PF3D7_1215400 Uncharacterized protein, Plasmodium falciparum

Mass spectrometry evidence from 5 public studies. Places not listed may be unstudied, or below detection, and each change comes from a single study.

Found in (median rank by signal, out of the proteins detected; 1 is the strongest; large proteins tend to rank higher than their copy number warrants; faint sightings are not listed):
- cultured cells (Plasmodium falciparum with Homo sapiens) | rank 770 of 2500 (1 study)
- gametocytes | rank 1200 of 4300 (1 study)
- cultured cells | rank 1700 of 3800 (2 studies, 1300 to 2100)
- asexual blood stage (Plasmodium falciparum with Homo sapiens) | rank 2600 of 5900 (1 study)

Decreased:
- Plasmodium falciparum gametocytes in cultured human red blood cells; GD1 knockout vs wild type, day 3: 1.5× (n=5)
- Plasmodium falciparum gametocytes in cultured human red blood cells; GD1 knockout vs wild type, day 5: 1.9× (n=5)

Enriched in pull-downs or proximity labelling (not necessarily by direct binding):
- streptavidin pull-downs from Plasmodium falciparum 3D7 blood-stage parasites expressing 2xFKBP-PfVAP and FRB-miniTurbo; rapalog-induced miniTurbo recruitment to PfVAP vs no rapalog: 3.3× (n=3)